== A0A0D9RX45 – Ras-related protein Rab in Chlorocebus sabaeus ==

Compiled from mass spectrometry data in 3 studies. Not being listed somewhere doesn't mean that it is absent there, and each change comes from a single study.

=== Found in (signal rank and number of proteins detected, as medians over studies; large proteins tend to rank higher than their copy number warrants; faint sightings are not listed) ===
Vero E6 cells (Chlorocebus sabaeus with Severe acute respiratory syndrome coronavirus 2)  rank 1600 of 3900 (2 studies, 1100 to 2100)
COS-7 cells  rank 2400 of 7900 (1 study)
Vero E6 cells  rank 2400 of 6100 (1 study)